Title: Os01g0911100, DEAD-box ATP-dependent RNA helicase 30 in Oryza sativa [Q5N7W4]

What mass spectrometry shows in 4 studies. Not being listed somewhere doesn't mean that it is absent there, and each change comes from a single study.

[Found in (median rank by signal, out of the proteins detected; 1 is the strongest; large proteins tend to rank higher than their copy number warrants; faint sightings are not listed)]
- leaf (Oryza sativa with Magnaporthe oryzae) [no. 1100 of 2300 (1 study)]
- leaf [no. 1500 of 4500 (4 studies, 900 to 2500)]
- seed [no. 2500 of 6000 (1 study)]